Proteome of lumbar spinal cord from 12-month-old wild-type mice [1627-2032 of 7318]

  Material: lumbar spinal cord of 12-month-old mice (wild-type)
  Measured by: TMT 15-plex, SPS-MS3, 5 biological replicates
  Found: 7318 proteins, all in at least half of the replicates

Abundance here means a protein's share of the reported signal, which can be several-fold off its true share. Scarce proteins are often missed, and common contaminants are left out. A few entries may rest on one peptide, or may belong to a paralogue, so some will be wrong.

1627. Snx27 Sorting nexin-27  79 ppm
1628. Tardbp TAR DNA-binding protein 43  79 ppm
1629. Nptx1 Neuronal pentraxin-1  79 ppm
1630. Gfm2 Ribosome-releasing factor 2, mitochondrial  79 ppm
1631. Bzw1 eIF5-mimic protein 2  79 ppm
1632. Scp2 Sterol carrier protein 2  79 ppm
1633. Abhd11 sn-1-specific diacylglycerol lipase ABHD11  79 ppm
1634. Pitrm1 Presequence protease, mitochondrial  79 ppm
1635. Phospho1 Phosphoethanolamine/phosphocholine phosphatase  79 ppm
1636. Fsd1 Fibronectin type III and SPRY domain-containing protein 1  79 ppm
1637. Eif3d Eukaryotic translation initiation factor 3 subunit D  79 ppm
1638. Tmpo Lamina-associated polypeptide 2, isoforms beta/delta/epsilon/gamma  79 ppm
1639. Cisd3 CDGSH iron-sulfur domain-containing protein 3, mitochondrial  79 ppm
1640. Rbbp9 Serine hydrolase RBBP9  78 ppm
1641. Pdk3 [Pyruvate dehydrogenase (acetyl-transferring)] kinase isozyme 3, mitochondrial  78 ppm
1642. Nap1l1 Nucleosome assembly protein 1-like 1  78 ppm
1643. Farsb Phenylalanine--tRNA ligase beta subunit  78 ppm
1644. Fn3krp Ketosamine-3-kinase  78 ppm
1645. Psmc5 26S proteasome regulatory subunit 8  78 ppm
1646. Lrpap1 Alpha-2-macroglobulin receptor-associated protein  78 ppm
1647. Timm10 Mitochondrial import inner membrane translocase subunit Tim10  78 ppm
1648. Uqcc2 Ubiquinol-cytochrome c reductase complex assembly factor 2  78 ppm
1649. Mien1 Migration and invasion enhancer 1  78 ppm
1650. Nutf2 Nuclear transport factor 2  78 ppm
1651. Armc6 Armadillo repeat-containing protein 6  78 ppm
1652. Pcbd1 Pterin-4-alpha-carbinolamine dehydratase  78 ppm
1653. Mtor Serine/threonine-protein kinase mTOR  78 ppm
1654. Gclm Glutamate--cysteine ligase regulatory subunit  78 ppm
1655. Shmt2 Serine hydroxymethyltransferase, mitochondrial  78 ppm
1656. Dtna Dystrobrevin alpha  78 ppm
1657. Slc25a10 Mitochondrial dicarboxylate carrier  78 ppm
1658. Ppp1r14a Protein phosphatase 1 regulatory subunit 14A  78 ppm
1659. Crat Carnitine O-acetyltransferase  77 ppm
1660. Dynlrb1 Dynein light chain roadblock-type 1  77 ppm
1661. Map2k2 Dual specificity mitogen-activated protein kinase kinase 2  77 ppm
1662. Uso1 General vesicular transport factor p115  77 ppm
1663. Pitpnb Phosphatidylinositol transfer protein beta isoform  77 ppm
1664. RTRAF RNA transcription, translation and transport factor protein  77 ppm
1665. Abr Active breakpoint cluster region-related protein  77 ppm
1666. Adrm1 Proteasomal ubiquitin receptor ADRM1  77 ppm
1667. Atxn10 Ataxin-10  77 ppm
1668. Comt Catechol O-methyltransferase  77 ppm
1669. Pef1 Peflin  77 ppm
1670. mt-Nd2 NADH-ubiquinone oxidoreductase chain 2  77 ppm
1671. Itpa Inosine triphosphate pyrophosphatase  77 ppm
1672. Iqgap2 Ras GTPase-activating-like protein IQGAP2  77 ppm
1673. Mccc1 Methylcrotonoyl-CoA carboxylase subunit alpha, mitochondrial  77 ppm
1674. Mthfd1l Monofunctional C1-tetrahydrofolate synthase, mitochondrial  76 ppm
1675. Slc25a13 Electrogenic aspartate/glutamate antiporter SLC25A13, mitochondrial  76 ppm
1676. Rab11fip5 Rab11 family-interacting protein 5  76 ppm
1677. Sbspon Somatomedin-B and thrombospondin type-1 domain-containing protein  76 ppm
1678. Rap2a Ras-related protein Rap-2a  76 ppm
1679. Bag3 BAG family molecular chaperone regulator 3  76 ppm
1680. Sdhd Succinate dehydrogenase [ubiquinone] cytochrome b small subunit, mitochondrial  76 ppm
1681. Phldb1 Pleckstrin homology-like domain family B member 1  76 ppm
1682. Atad1 Outer mitochondrial transmembrane helix translocase  76 ppm
1683. Xpnpep1 Xaa-Pro aminopeptidase 1  76 ppm
1684. Irgq Immunity-related GTPase family Q protein  76 ppm
1685. Trim28 Transcription intermediary factor 1-beta  76 ppm
1686. Adprh ADP-ribosylhydrolase ARH1  76 ppm
1687. Brox BRO1 domain-containing protein BROX  76 ppm
1688. Folh1 Glutamate carboxypeptidase 2  76 ppm
1689. Nmt1 Glycylpeptide N-tetradecanoyltransferase 1  76 ppm
1690. Cbx3 Chromobox protein homolog 3  76 ppm
1691. Acaca Acetyl-CoA carboxylase 1  76 ppm
1692. Stx4 Syntaxin-4  75 ppm
1693. Pcbd2 Pterin-4-alpha-carbinolamine dehydratase 2  75 ppm
1694. Mark1 Serine/threonine-protein kinase MARK1  75 ppm
1695. Thop1 Thimet oligopeptidase  75 ppm
1696. Ctnna3 Catenin alpha-3  75 ppm
1697. Ppp1r12a Protein phosphatase 1 regulatory subunit 12A  75 ppm
1698. Kank4 KN motif and ankyrin repeat domain-containing protein 4  75 ppm
1699. Itih3 Inter-alpha-trypsin inhibitor heavy chain H3  75 ppm
1700. Gpx1 Glutathione peroxidase 1  75 ppm
1701. Ggct Gamma-glutamylcyclotransferase  75 ppm
1702. Cnbp CCHC-type zinc finger nucleic acid binding protein  75 ppm
1703. Bola2 BolA-like protein 2  75 ppm
1704. Acsl3 Fatty acid CoA ligase Acsl3  74 ppm
1705. Trappc3 Trafficking protein particle complex subunit 3  74 ppm
1706. Aldh3b1 Aldehyde dehydrogenase family 3 member B1  74 ppm
1707. Eif4a1 Eukaryotic initiation factor 4A-I  74 ppm
1708. Cp Ceruloplasmin  74 ppm
1709. Pacs1 Phosphofurin acidic cluster sorting protein 1  74 ppm
1710. Slc4a3 Anion exchange protein 3  74 ppm
1711. Arf6 ADP-ribosylation factor 6  74 ppm
1712. Cmpk2 UMP-CMP kinase 2, mitochondrial  74 ppm
1713. Eif4a3 Eukaryotic initiation factor 4A-III  74 ppm
1714. Caprin1 Caprin-1  74 ppm
1715. Itgb1 Integrin beta-1  74 ppm
1716. Mri1 Methylthioribose-1-phosphate isomerase  73 ppm
1717. Rpn2 Dolichyl-diphosphooligosaccharide--protein glycosyltransferase subunit 2  73 ppm
1718. Cap2 Adenylyl cyclase-associated protein 2  73 ppm
1719. Arsa Arylsulfatase A  73 ppm
1720. Ajm1 Apical junction component 1 homolog  73 ppm
1721. Gnl1 Guanine nucleotide-binding protein-like 1  73 ppm
1722. Apmap Adipocyte plasma membrane-associated protein  73 ppm
1723. Arpin Arpin  73 ppm
1724. Fgb Fibrinogen beta chain  73 ppm
1725. Avil Advillin  73 ppm
1726. Aarsd1 Alanyl-tRNA editing protein Aarsd1  73 ppm
1727. Rplp1 Large ribosomal subunit protein P1  73 ppm
1728. Agpat3 1-acyl-sn-glycerol-3-phosphate acyltransferase gamma  73 ppm
1729. Aamdc Mth938 domain-containing protein  73 ppm
1730. Col15a1 Collagen alpha-1(XV) chain  73 ppm
1731. Xpo5 Exportin-5  73 ppm
1732. Gria3 Glutamate receptor 3  73 ppm
1733. Rhot1 Mitochondrial Rho GTPase 1  73 ppm
1734. Psmd9 26S proteasome non-ATPase regulatory subunit 9  73 ppm
1735. Kars1 Lysine--tRNA ligase  73 ppm
1736. Map7d1 MAP7 domain-containing protein 1  73 ppm
1737. Usp15 Ubiquitin carboxyl-terminal hydrolase 15  72 ppm
1738. Comtd1 Catechol O-methyltransferase domain-containing protein 1  72 ppm
1739. Tagln2 Transgelin-2  72 ppm
1740. Hnrnph1 Heterogeneous nuclear ribonucleoprotein H  72 ppm
1741. Lypla1 Acyl-protein thioesterase 1  72 ppm
1742. Gde1 Glycerophosphodiester phosphodiesterase 1  72 ppm
1743. Slc27a1 Long-chain fatty acid transport protein 1  72 ppm
1744. Limk1 LIM domain kinase 1  72 ppm
1745. Snrpe Small nuclear ribonucleoprotein E  72 ppm
1746. Hspb8 Heat shock protein beta-8  72 ppm
1747. Ak2 Adenylate kinase 2, mitochondrial  72 ppm
1748. Abi1 Abl interactor 1  72 ppm
1749. Stam Signal transducing adapter molecule 1  72 ppm
1750. Gbp2 Guanylate-binding protein 2  71 ppm
1751. Ptbp1 Polypyrimidine tract-binding protein 1  71 ppm
1752. Atp6v0c V-type proton ATPase 16 kDa proteolipid subunit c  71 ppm
1753. Chmp1a Charged multivesicular body protein 1a  71 ppm
1754. Slc12a6 Solute carrier family 12 member 6  71 ppm
1755. Slc25a20 Mitochondrial carnitine/acylcarnitine carrier protein  71 ppm
1756. Tmem35a Novel acetylcholine receptor chaperone  71 ppm
1757. Inpp4a Inositol polyphosphate-4-phosphatase type I A  71 ppm
1758. Ctnnd1 Catenin delta-1  71 ppm
1759. Eif3c Eukaryotic translation initiation factor 3 subunit C  71 ppm
1760. Denr Density-regulated protein  71 ppm
1761. Pakap PALM2-AKAP2 fusion protein  71 ppm
1762. Smap1 Stromal membrane-associated protein 1  71 ppm
1763. Pgrmc1 Membrane-associated progesterone receptor component 1  71 ppm
1764. Rbp1 Retinol-binding protein 1  71 ppm
1765. Ptn Pleiotrophin  71 ppm
1766. Ap3d1 AP-3 complex subunit delta-1  71 ppm
1767. Gstt3 Glutathione S-transferase theta-3  71 ppm
1768. Reep2 Receptor expression-enhancing protein 2  71 ppm
1769. Clpp ATP-dependent Clp protease proteolytic subunit, mitochondrial  71 ppm
1770. Dclk2 Serine/threonine-protein kinase DCLK2  71 ppm
1771. Erlin2 Erlin-2  71 ppm
1772. Isoc1 Isochorismatase domain-containing protein 1  71 ppm
1773. Arfgap1 ADP-ribosylation factor GTPase-activating protein 1  70 ppm
1774. Uba6 Ubiquitin-like modifier-activating enzyme 6  70 ppm
1775. Ipo5 Importin-5  70 ppm
1776. Ppm1h Protein phosphatase 1H  70 ppm
1777. Cep170 Centrosomal protein of 170 kDa  70 ppm
1778. Hmgn2 Non-histone chromosomal protein HMG-17  70 ppm
1779. Tgfbi Transforming growth factor-beta-induced protein ig-h3  70 ppm
1780. Ap1m1 AP-1 complex subunit mu-1  70 ppm
1781. Ptgds Prostaglandin-H2 D-isomerase  70 ppm
1782. Trap1 Heat shock protein 75 kDa, mitochondrial  70 ppm
1783. Elavl1 ELAV-like protein 1  70 ppm
1784. Calu Calumenin  70 ppm
1785. Eif2s2 Eukaryotic translation initiation factor 2 subunit 2  70 ppm
1786. Srgap3 SLIT-ROBO Rho GTPase-activating protein 3  70 ppm
1787. Hif1an Hypoxia-inducible factor 1-alpha inhibitor  69 ppm
1788. Arcn1 Coatomer subunit delta  69 ppm
1789. Chp1 Calcineurin B homologous protein 1  69 ppm
1790. Daglb Diacylglycerol lipase-beta  69 ppm
1791. Slc9a1 Sodium/hydrogen exchanger 1  69 ppm
1792. Larp7 La-related protein 7  69 ppm
1793. Pspc1 Paraspeckle component 1  69 ppm
1794. Mcts1 Malignant T-cell-amplified sequence 1  69 ppm
1795. Abhd16a Phosphatidylserine lipase ABHD16A  69 ppm
1796. Slc7a5 Large neutral amino acids transporter small subunit 1  69 ppm
1797. Nid2 Nidogen-2  69 ppm
1798. RtcA RNA 3'-terminal phosphate cyclase  69 ppm
1799. Pip4k2c Phosphatidylinositol 5-phosphate 4-kinase type-2 gamma  69 ppm
1800. Cda Cytidine deaminase  69 ppm
1801. Wasf3 Actin-binding protein WASF3  69 ppm
1802. Copb2 Coatomer subunit beta'  69 ppm
1803. Asap1 Arf-GAP with SH3 domain, ANK repeat and PH domain-containing protein 1  69 ppm
1804. Acy3 N-acyl-aromatic-L-amino acid amidohydrolase (carboxylate-forming)  69 ppm
1805. Cdipt CDP-diacylglycerol--inositol 3-phosphatidyltransferase  69 ppm
1806. Rpl39 Large ribosomal subunit protein eL39  69 ppm
1807. Crabp1 Cellular retinoic acid-binding protein 1  68 ppm
1808. Eif3b Eukaryotic translation initiation factor 3 subunit B  68 ppm
1809. Tbc1d10b TBC1 domain family member 10B  68 ppm
1810. Sec61b Protein transport protein Sec61 subunit beta  68 ppm
1811. Cbr4 3-oxoacyl-[acyl-carrier-protein] reductase  68 ppm
1812. Fam177a1 Protein FAM177A1  68 ppm
1813. Setd7 Histone-lysine N-methyltransferase SETD7  68 ppm
1814. Brsk1 Serine/threonine-protein kinase BRSK1  68 ppm
1815. Fam98a Protein FAM98A  68 ppm
1816. Tpr Nucleoprotein TPR  68 ppm
1817. Snx2 Sorting nexin-2  68 ppm
1818. Agpat5 1-acyl-sn-glycerol-3-phosphate acyltransferase epsilon  68 ppm
1819. Mpv17 Mitochondrial inner membrane protein Mpv17  68 ppm
1820. Itga6 Integrin alpha-6  68 ppm
1821. Brsk2 Serine/threonine-protein kinase BRSK2  68 ppm
1822. Mgst3 Glutathione S-transferase 3, mitochondrial  68 ppm
1823. Set Protein SET  68 ppm
1824. Q91WE4 UPF0729 protein C18orf32 homolog  68 ppm
1825. Vps4a Vacuolar protein sorting-associated protein 4A  67 ppm
1826. Cd200 OX-2 membrane glycoprotein  67 ppm
1827. Btf3l4 Transcription factor BTF3 homolog 4  67 ppm
1828. Qki KH domain-containing RNA-binding protein QKI  67 ppm
1829. Eci2 Enoyl-CoA delta isomerase 2  67 ppm
1830. Dag1 Dystroglycan 1  67 ppm
1831. Gfm1 Elongation factor G, mitochondrial  67 ppm
1832. Acaa1a 3-ketoacyl-CoA thiolase A, peroxisomal  67 ppm
1833. Gpr37l1 G-protein coupled receptor 37-like 1  67 ppm
1834. Mlc1 Membrane protein MLC1  67 ppm
1835. Fgf12 Fibroblast growth factor 12  67 ppm
1836. Ilf3 Interleukin enhancer-binding factor 3  67 ppm
1837. Mtcl3 Microtubule cross-linking factor 3  67 ppm
1838. Stoml2 Stomatin-like protein 2, mitochondrial  67 ppm
1839. Baiap3 BAI1-associated protein 3  67 ppm
1840. Map2k6 Dual specificity mitogen-activated protein kinase kinase 6  67 ppm
1841. Dnajb6 DnaJ homolog subfamily B member 6  67 ppm
1842. Rheb GTP-binding protein Rheb  67 ppm
1843. Rdh14 Retinol dehydrogenase 14  66 ppm
1844. U2af2 Splicing factor U2AF 65 kDa subunit  66 ppm
1845. Sec23a Protein transport protein Sec23A  66 ppm
1846. Gorasp2 Golgi reassembly-stacking protein 2  66 ppm
1847. Ndufa11 NADH dehydrogenase [ubiquinone] 1 alpha subcomplex subunit 11  66 ppm
1848. Serinc1 Serine incorporator 1  66 ppm
1849. Khdrbs1 KH domain-containing, RNA-binding, signal transduction-associated protein 1  66 ppm
1850. Actn1 Alpha-actinin-1  66 ppm
1851. Ndufa3 NADH dehydrogenase [ubiquinone] 1 alpha subcomplex subunit 3  66 ppm
1852. Ckm Creatine kinase M-type  66 ppm
1853. Tmem163 Transmembrane protein 163  66 ppm
1854. Slc30a3 Probable proton-coupled zinc antiporter SLC30A3  66 ppm
1855. Pip5k1c Phosphatidylinositol 4-phosphate 5-kinase type-1 gamma  66 ppm
1856. Snu13 NHP2-like protein 1  66 ppm
1857. Abce1 ATP-binding cassette sub-family E member 1  66 ppm
1858. Ptges2 Prostaglandin E synthase 2  66 ppm
1859. Top2b DNA topoisomerase 2-beta  66 ppm
1860. Nop56 Nucleolar protein 56  66 ppm
1861. Chmp5 Charged multivesicular body protein 5  65 ppm
1862. Slc4a1 Band 3 anion transport protein  65 ppm
1863. Nit1 Deaminated glutathione amidase  65 ppm
1864. Selenow Selenoprotein W  65 ppm
1865. Mecp2 Methyl-CpG-binding protein 2  65 ppm
1866. Ubac2 Ubiquitin-associated domain-containing protein 2  65 ppm
1867. Fam210a Protein FAM210A  65 ppm
1868. Septin11 Septin-11  65 ppm
1869. Smarca4 SWI/SNF-related matrix-associated actin-dependent regulator of chromatin subfamily A member 4  65 ppm
1870. Lamp2 Lysosome-associated membrane glycoprotein 2  65 ppm
1871. Ak4 Adenylate kinase 4, mitochondrial  65 ppm
1872. Fntb Protein farnesyltransferase subunit beta  65 ppm
1873. Vti1b Vesicle transport through interaction with t-SNAREs homolog 1B  65 ppm
1874. Fgg Fibrinogen gamma chain  65 ppm
1875. Rbm3 RNA-binding protein 3  65 ppm
1876. Itsn1 Intersectin-1  65 ppm
1877. Ctnnd2 Catenin delta-2  65 ppm
1878. Smad4 Mothers against decapentaplegic homolog 4  65 ppm
1879. Snap29 Synaptosomal-associated protein 29  65 ppm
1880. Ube2q1 Ubiquitin-conjugating enzyme E2 Q1  65 ppm
1881. Ttc9 Tetratricopeptide repeat protein 9A  64 ppm
1882. Alyref THO complex subunit 4  64 ppm
1883. Elavl4 ELAV-like protein 4  64 ppm
1884. Braf Serine/threonine-protein kinase B-raf  64 ppm
1885. Enah Protein enabled homolog  64 ppm
1886. Stx1a Syntaxin-1A  64 ppm
1887. Rbm8a RNA-binding protein 8A  64 ppm
1888. Rpl38 Large ribosomal subunit protein eL38  64 ppm
1889. Tiprl TIP41-like protein  64 ppm
1890. Diras2 GTP-binding protein Di-Ras2  64 ppm
1891. Dkc1 H/ACA ribonucleoprotein complex subunit DKC1  64 ppm
1892. Tmx4 Thioredoxin-related transmembrane protein 4  64 ppm
1893. Atp1a4 Sodium/potassium-transporting ATPase subunit alpha-4  64 ppm
1894. Gng5 Guanine nucleotide-binding protein G(I)/G(S)/G(O) subunit gamma-5  64 ppm
1895. Xpo1 Exportin-1  64 ppm
1896. Gigyf2 GRB10-interacting GYF protein 2  64 ppm
1897. Rab3gap1 Rab3 GTPase-activating protein catalytic subunit  64 ppm
1898. Armc1 Armadillo repeat-containing protein 1  64 ppm
1899. Tom1 Target of Myb1 membrane trafficking protein  64 ppm
1900. Capza1 F-actin-capping protein subunit alpha-1  64 ppm
1901. Arl8b ADP-ribosylation factor-like protein 8B  63 ppm
1902. Mug1 Murinoglobulin-1  63 ppm
1903. Araf Serine/threonine-protein kinase A-Raf  63 ppm
1904. Tsr2 Pre-rRNA-processing protein TSR2 homolog  63 ppm
1905. Pnp Purine nucleoside phosphorylase  63 ppm
1906. Stmn3 Stathmin-3  63 ppm
1907. Acad8 Isobutyryl-CoA dehydrogenase, mitochondrial  63 ppm
1908. Eif4g1 Eukaryotic translation initiation factor 4 gamma 1  63 ppm
1909. Dock9 Dedicator of cytokinesis protein 9  63 ppm
1910. Haghl Hydroxyacylglutathione hydrolase-like protein  63 ppm
1911. Tgm2 Protein-glutamine gamma-glutamyltransferase 2  63 ppm
1912. Capg Macrophage-capping protein  63 ppm
1913. Trappc2l Trafficking protein particle complex subunit 2-like protein  63 ppm
1914. Arrb1 Beta-arrestin-1  63 ppm
1915. Cetn2 Centrin-2  63 ppm
1916. Nova1 RNA-binding protein Nova-1  63 ppm
1917. Tra2b Transformer-2 protein homolog beta  63 ppm
1918. Ilk Scaffold protein ILK  63 ppm
1919. Iars1 Isoleucine--tRNA ligase, cytoplasmic  63 ppm
1920. Eif2s3x Eukaryotic translation initiation factor 2 subunit 3, X-linked  62 ppm
1921. Surf4 Surfeit locus protein 4  62 ppm
1922. Metap1 Methionine aminopeptidase 1  62 ppm
1923. Ddx17 Probable ATP-dependent RNA helicase DDX17  62 ppm
1924. Eif5a2 Eukaryotic translation initiation factor 5A-2  62 ppm
1925. Rufy2 RUN and FYVE domain-containing protein 2  62 ppm
1926. Ktn1 Kinectin  62 ppm
1927. Alad Delta-aminolevulinic acid dehydratase  62 ppm
1928. Limch1 LIM and calponin homology domains-containing protein 1  62 ppm
1929. Sdhc Succinate dehydrogenase cytochrome b560 subunit, mitochondrial  62 ppm
1930. Adcyap1r1 Pituitary adenylate cyclase-activating polypeptide type I receptor  62 ppm
1931. Snrpd2 Small nuclear ribonucleoprotein Sm D2  62 ppm
1932. Pdlim5 PDZ and LIM domain protein 5  62 ppm
1933. Ndufaf5 Arginine-hydroxylase NDUFAF5, mitochondrial  62 ppm
1934. Etnppl Ethanolamine-phosphate phospho-lyase  62 ppm
1935. Phyhip Phytanoyl-CoA hydroxylase-interacting protein  62 ppm
1936. Gfus GDP-L-fucose synthase  62 ppm
1937. Git1 ARF GTPase-activating protein GIT1  62 ppm
1938. Tigar Fructose-2,6-bisphosphatase TIGAR  62 ppm
1939. Mrps5 Small ribosomal subunit protein uS5m  62 ppm
1940. Acss2 Acetyl-coenzyme A synthetase, cytoplasmic  62 ppm
1941. Lnpk Endoplasmic reticulum junction formation protein lunapark  62 ppm
1942. C3 Complement C3  62 ppm
1943. Rab3gap2 Rab3 GTPase-activating protein non-catalytic subunit  62 ppm
1944. Atg7 Ubiquitin-like modifier-activating enzyme ATG7  62 ppm
1945. Prdx4 Peroxiredoxin-4  62 ppm
1946. Uap1 UDP-N-acetylhexosamine pyrophosphorylase  61 ppm
1947. Actr10 Actin-related protein 10  61 ppm
1948. Dctn5 Dynactin subunit 5  61 ppm
1949. Ubr4 E3 ubiquitin-protein ligase UBR4  61 ppm
1950. Purb Transcriptional regulator protein Pur-beta  61 ppm
1951. Kif5a Kinesin heavy chain isoform 5A  61 ppm
1952. Eri3 ERI1 exoribonuclease 3  61 ppm
1953. Mars1 Methionine--tRNA ligase, cytoplasmic  61 ppm
1954. Psmd14 26S proteasome non-ATPase regulatory subunit 14  61 ppm
1955. Mccc2 Methylcrotonoyl-CoA carboxylase beta chain, mitochondrial  61 ppm
1956. Aldh1a2 Retinal dehydrogenase 2  61 ppm
1957. Ndrg3 Protein NDRG3  61 ppm
1958. Glg1 Golgi apparatus protein 1  61 ppm
1959. Mpp2 MAGUK p55 subfamily member 2  61 ppm
1960. Unc5a Netrin receptor UNC5A  61 ppm
1961. Mob4 MOB-like protein phocein  61 ppm
1962. Plaa Phospholipase A-2-activating protein  61 ppm
1963. Ilf2 Interleukin enhancer-binding factor 2  61 ppm
1964. Elmo1 Engulfment and cell motility protein 1  60 ppm
1965. Ggps1 Geranylgeranyl pyrophosphate synthase  60 ppm
1966. Hnmt Histamine N-methyltransferase  60 ppm
1967. Rnf214 RING finger protein 214  60 ppm
1968. Sarnp SAP domain-containing ribonucleoprotein  60 ppm
1969. Serbp1 SERPINE1 mRNA-binding protein 1  60 ppm
1970. Micu3 Calcium uptake protein 3, mitochondrial  60 ppm
1971. Slc8a1 Sodium/calcium exchanger 1  60 ppm
1972. Faf2 FAS-associated factor 2  60 ppm
1973. Srsf5 Serine/arginine-rich splicing factor 5  60 ppm
1974. Eif3l Eukaryotic translation initiation factor 3 subunit L  60 ppm
1975. Cit Citron Rho-interacting kinase  60 ppm
1976. Slc7a10 Asc-type amino acid transporter 1  60 ppm
1977. Rangap1 Ran GTPase-activating protein 1  60 ppm
1978. Cd38 ADP-ribosyl cyclase/cyclic ADP-ribose hydrolase 1  60 ppm
1979. Gpt Alanine aminotransferase 1  60 ppm
1980. Rab23 Ras-related protein Rab-23  60 ppm
1981. Ppp6c Serine/threonine-protein phosphatase 6 catalytic subunit  60 ppm
1982. Mettl26 Methyltransferase-like 26  60 ppm
1983. Abcb7 Iron-sulfur clusters transporter ABCB7, mitochondrial  60 ppm
1984. Ddx6 Probable ATP-dependent RNA helicase DDX6  60 ppm
1985. Gprc5b G-protein coupled receptor family C group 5 member B  60 ppm
1986. Cmas N-acylneuraminate cytidylyltransferase  60 ppm
1987. Bckdha 2-oxoisovalerate dehydrogenase subunit alpha, mitochondrial  59 ppm
1988. Sbf1 Myotubularin-related protein 5  59 ppm
1989. Pak2 Serine/threonine-protein kinase PAK 2  59 ppm
1990. Prkab2 5'-AMP-activated protein kinase subunit beta-2  59 ppm
1991. Abhd10 Palmitoyl-protein thioesterase ABHD10, mitochondrial  59 ppm
1992. Rpl36a Large ribosomal subunit protein eL42  59 ppm
1993. Ublcp1 Ubiquitin-like domain-containing CTD phosphatase 1  59 ppm
1994. Map1s Microtubule-associated protein 1S  59 ppm
1995. Atl3 Atlastin-3  59 ppm
1996. Prkaa1 5'-AMP-activated protein kinase catalytic subunit alpha-1  59 ppm
1997. Rps6ka2 Ribosomal protein S6 kinase alpha-2  59 ppm
1998. Gclc Glutamate--cysteine ligase catalytic subunit  59 ppm
1999. Nfs1 Cysteine desulfurase  59 ppm
2000. Clic1 Chloride intracellular channel protein 1  59 ppm
2001. Ruvbl2 RuvB-like 2  59 ppm
2002. Clint1 Clathrin interactor 1  59 ppm
2003. Cul5 Cullin-5  59 ppm
2004. Bri3bp BRI3-binding protein  59 ppm
2005. Dnajb1 DnaJ homolog subfamily B member 1  59 ppm
2006. Tmx1 Thioredoxin-related transmembrane protein 1  59 ppm
2007. Gjc3 Gap junction gamma-3 protein  59 ppm
2008. Snrpd3 Small nuclear ribonucleoprotein Sm D3  59 ppm
2009. Nans N-acetylneuraminate-9-phosphate synthase  59 ppm
2010. Pycr2 Pyrroline-5-carboxylate reductase 2  59 ppm
2011. Cdip1 Cell death-inducing p53-target protein 1  59 ppm
2012. Thrap3 Thyroid hormone receptor-associated protein 3  59 ppm
2013. Lsm6 U6 snRNA-associated Sm-like protein LSm6  59 ppm
2014. Mapk9 Mitogen-activated protein kinase 9  59 ppm
2015. Coasy Bifunctional coenzyme A synthase  58 ppm
2016. Hint2 Adenosine 5'-monophosphoramidase HINT2  58 ppm
2017. Fam114a2 Protein FAM114A2  58 ppm
2018. Dctn6 Dynactin subunit 6  58 ppm
2019. Ezr Ezrin  58 ppm
2020. Aldh18a1 Delta-1-pyrroline-5-carboxylate synthase  58 ppm
2021. Ppp1r1b Protein phosphatase 1 regulatory subunit 1B  58 ppm
2022. Drp2 Dystrophin-related protein 2  58 ppm
2023. Chmp3 Charged multivesicular body protein 3  58 ppm
2024. Prkag1 5'-AMP-activated protein kinase subunit gamma-1  58 ppm
2025. Kcnc1 Voltage-gated potassium channel KCNC1  58 ppm
2026. Spcs2 Signal peptidase complex subunit 2  58 ppm
2027. Tcp11l1 T-complex protein 11-like protein 1  58 ppm
2028. Apba1 Amyloid-beta A4 precursor protein-binding family A member 1  58 ppm
2029. Ache Acetylcholinesterase  58 ppm
2030. Pgrmc2 Membrane-associated progesterone receptor component 2  58 ppm
2031. Ppp1r11 E3 ubiquitin-protein ligase PPP1R11  58 ppm
2032. Enpp1 Ectonucleotide pyrophosphatase/phosphodiesterase family member 1  58 ppm